Mus musculus Dydc1 (DPY30 domain-containing protein 1) [Q9D9T0]

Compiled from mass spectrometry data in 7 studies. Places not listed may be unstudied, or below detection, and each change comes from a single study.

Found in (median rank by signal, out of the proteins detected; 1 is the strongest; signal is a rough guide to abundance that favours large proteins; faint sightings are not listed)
sperm	#2200 of 4700 (2 studies, 1100 to 3300)
round spermatids	#3300 of 6100 (2 studies, 2300 to 4400)
testis	#3700 of 5900 (3 studies, 1000 to 5000)

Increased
round spermatids vs late diplotene spermatocytes [sorted male germ cells from mouse testis]: 11-fold (n=3)